**Mouse hippocampus proteome 24 hours after pilocarpine-induced status epilepticus versus sham injection**

Male C57BL/6N mice received either pilocarpine or saline. Pilocarpine is a muscarinic agonist that induces status epilepticus, a widely used model of temporal lobe epilepsy. Diazepam was given 40 minutes after seizure onset, and whole hippocampi were taken one day after injection for isobaric-tag proteomics. The work asked whether seizures alter the amount of ABC efflux transporters at the blood-brain barrier. Contrary to the common view that seizures raise P-glycoprotein expression, ABC transporter levels changed only slightly (within about 12%). The stronger efflux seen after seizures was therefore attributed to functional regulation rather than to more transporter protein.

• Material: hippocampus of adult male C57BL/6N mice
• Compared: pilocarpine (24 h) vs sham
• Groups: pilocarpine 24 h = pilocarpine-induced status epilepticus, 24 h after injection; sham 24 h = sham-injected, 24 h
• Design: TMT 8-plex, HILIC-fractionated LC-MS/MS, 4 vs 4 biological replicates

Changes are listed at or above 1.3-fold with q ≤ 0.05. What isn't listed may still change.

Of 1015 proteins compared, 6 were higher and none lower in “pilocarpine 24 h” than in “sham 24 h”.

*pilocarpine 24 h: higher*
{"Symbol": "Flnc", "Fold change": "2.2×"}
{"Symbol": "Serpina3n", "Fold change": "1.6×"}
{"Symbol": "Thbs4", "Fold change": "1.5×"}
{"Symbol": "App", "Fold change": "1.4×"}
{"Symbol": "Gfap", "Fold change": "1.4×"}
{"Symbol": "Irs2", "Fold change": "1.3×"}

The proteins raised one day after seizures point to reactive astrocytes and tissue injury. Gfap and Serpina3n are standard markers of reactive astrocytes, and thrombospondin-4 and amyloid precursor protein also rise. Filamin-C shows the largest increase.